**SUMO-interacting motif-containing protein 1 (SIMC1) in Homo sapiens**

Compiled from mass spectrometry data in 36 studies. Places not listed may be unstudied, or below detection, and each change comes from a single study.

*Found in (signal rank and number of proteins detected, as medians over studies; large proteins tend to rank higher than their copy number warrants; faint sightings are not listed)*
* colorectal tumor | rank 4500 of 10000 (1 study)
* D283 Med cells | rank 4700 of 9600 (1 study)
* HEK293T cells | rank 4400 of 8100 (5 studies, 3300 to 6000)
* T-REx-293 cells | rank 5300 of 8900 (1 study)
* HCT116 cells | rank 5600 of 9700 (2 studies, 5400 to 5800)
* Caco-2 cells | rank 4900 of 7400 (1 study)
* Caco-2 cells (Homo sapiens with Severe acute respiratory syndrome coronavirus 2) | rank 4900 of 7400 (1 study)
* HEK293 cells | rank 5900 of 9100 (4 studies, 3300 to 6000)
* LS180 cells | rank 6700 of 11000 (1 study)
* 1321N1 cells | rank 6900 of 11000 (1 study)
* SK-MEL-28 cells | rank 7100 of 11000 (1 study)
* Huh7 cells | rank 7500 of 11000 (1 study)

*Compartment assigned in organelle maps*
* nucleus | Flp-In 293 cells, HEK293 cells
* nucleus, including speckles | NCI-H322 cells, U251 cells

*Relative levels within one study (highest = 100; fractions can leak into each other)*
* LCC2 cells 100, HCC1937 cells 82, HCC1569 cells 80, HCC1187 cells 76, down to SK-BR-3 cells 52
* fractions of neural stem cells: nucleus 100, whole 37, cytosol 25

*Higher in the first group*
* SARS-CoV-2 infection (24 h) vs mock, in human Calu-3 cells: 1.5-fold (n=3)
* day 1 vs day 0 of neuronal differentiation, in H9 human embryonic stem cells differentiating into induced neurons by NGN2 induction: 1.8-fold (n=2)
* day 2 vs day 0 of neuronal differentiation, in H9 human embryonic stem cells differentiating into induced neurons by NGN2 induction: 1.9-fold (n=2)
* day 4 vs day 0 of neuronal differentiation, in H9 human embryonic stem cells differentiating into induced neurons by NGN2 induction: 1.4-fold (n=2)
* day 6 vs day 0 of neuronal differentiation, in H9 human embryonic stem cells differentiating into induced neurons by NGN2 induction: 1.5-fold (n=2)
* 500 nM brequinar (7 days) vs DMSO, in human PaTu-8902 pancreatic cancer cells: 2-fold (n=3)
* 5 uM brequinar (7 days) vs DMSO, in human PaTu-8902 pancreatic cancer cells: 1.9-fold (n=3)

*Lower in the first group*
* FBL knockdown vs scrambled control, 96 h, in cultured human cells: 1.4-fold (n=3)
* CB039 (24 h) vs DMSO, in human HCT-116 colon cancer cells: 1.8-fold (n=4)
* BI03058451 (1 µM, 24 h) vs DMSO, in human HEK293 cells: 1.5-fold (n=3)
* cycloheximide (100 µg/ml, 24 h) vs DMSO, in human HEK293 cells: 1.5-fold (n=3)
* CC-885 (1 µM, 24 h) vs DMSO, in human HEK293 cells: 1.4-fold (n=3)
* COX6B1 knockout vs wild type, in human HEK293 cells: quantified only in Wild type (n=3)
* hypoxia (1% O2, 1 week) vs normoxia (21% O2), in human HEK293 wild-type cells: 1.7-fold (n=3)
* NDUFB10 knockout vs wild type, in human HEK293T cells: quantified only in wild type (n=3)
* MG132 vs DMSO in cysteine-free medium, in human HEK293T cells: 1.5-fold (n=4)
* palbociclib (7 days) vs DMSO, in serum-containing medium, in human MDA-MB-231 breast cancer cells: 1.4-fold (n=2)
* palbociclib (7 days) vs DMSO, serum-free medium for the last 24 h, in human MDA-MB-231 breast cancer cells: 1.4-fold (n=3)
* doxycycline-induced CDS2 knockout vs DMSO vehicle, in human MP41 uveal melanoma cells expressing Cas9 with a doxycycline-inducible CDS2 sgRNA: 1.3-fold (n=3)
* 5 uM brequinar (24 h) vs DMSO, in human PaTu-8988T pancreatic cancer cells: 1.5-fold (n=3)
* differentiation for 10 days vs undifferentiated, wild type, in human SH-SY5Y neuroblastoma cells: 1.7-fold (n=3)
* 40 nM bis-HTE-dd-cGAMP for 18 h vs untreated, in human THP-1 monocytic cells: 1.5-fold (n=4)

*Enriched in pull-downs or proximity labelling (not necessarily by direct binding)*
* PSMA4-BirA* pull-down vs BirA* alone, in streptavidin pull-downs from human HEK293T (Flp-In T-REx 293) cells with tetracycline-induced expression of the biotin ligase BirA*, grown with biotin: 24-fold (n=4)
* ZNF746 miniTurbo pull-down (DMSO) vs NLS-miniTurbo control, in streptavidin pull-downs of biotinylated proteins from human HEK293T cells expressing miniTurbo fusions: quantified only in ZNF746 DMSO (n=3)
* TurboID::SQSTM1 pull-down vs TurboID alone, in streptavidin pull-downs of biotinylated proteins from human HEK-293T cells transduced with lentiviral constructs: 2.7-fold (n=4)
* TurboID-PML wild type vs TurboID alone, in streptavidin pull-downs from human U2OS cell lines stably expressing TurboID constructs: quantified only in PML WT (n=3)
* TurboID-PML wild type vs TurboID alone, both with arsenic trioxide, in streptavidin pull-downs from human U2OS cell lines stably expressing TurboID constructs: quantified only in PML WT ATO (n=3)
* YFP-PML pull-down vs wild-type control pull-down, both untreated, in anti-GFP nanobody pull-downs from nuclear extracts of human U2OS cells: quantified only in YFP-PML untreated (n=4)
* YFP-PML pull-down vs wild-type control pull-down, both treated with 1 uM arsenic for 2 h, in anti-GFP nanobody pull-downs from nuclear extracts of human U2OS cells: quantified only in YFP-PML arsenic (n=4)

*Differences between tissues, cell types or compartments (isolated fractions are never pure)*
* nucleus vs whole cell input, in human neural stem cells: 2.4-fold higher (n=4)
* nucleus vs cytosol, in human neural stem cells: 3.9-fold higher (n=4)

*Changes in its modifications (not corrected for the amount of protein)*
* S646 phosphorylation (Q8NDZ2): monkeypox virus infection (12 h) vs mock, in human foreskin fibroblast HFF-1 cells: 2.3-fold higher (n=5)
* S646 phosphorylation (Q8NDZ2): monkeypox virus infection (24 h) vs mock, in human foreskin fibroblast HFF-1 cells: 1.6-fold higher (n=5)
* S650 phosphorylation (Q8NDZ2): monkeypox virus infection (12 h) vs mock, in human foreskin fibroblast HFF-1 cells: 3.5-fold higher (n=5)
* S650 phosphorylation (Q8NDZ2): monkeypox virus infection (24 h) vs mock, in human foreskin fibroblast HFF-1 cells: 2.3-fold higher (n=5)
* S651 phosphorylation (Q8NDZ2): monkeypox virus infection (24 h) vs mock, in human foreskin fibroblast HFF-1 cells: quantified only in MPXV 24 h (n=5)
* T69 phosphorylation (Q8NDZ2): 10% serum (10 min) vs untreated, in human BT-474 cells: 39-fold higher (n=4)
* T69 phosphorylation (Q8NDZ2): 10% serum (10 min) vs untreated, in human cardiac myocytes (HCM) in culture: 3.8-fold higher (n=4)
* T69 phosphorylation (Q8NDZ2): 10% serum (10 min) vs untreated, in human DLD-1 cells: 20-fold higher (n=4)
* T69 phosphorylation (Q8NDZ2): 10% serum (10 min) vs untreated, in human MIA PaCa-2 cells: 2.3-fold higher (n=4)
* T69 phosphorylation (Q8NDZ2): 10% serum (10 min) vs untreated, in human ML-1 cells: 4-fold higher (n=4)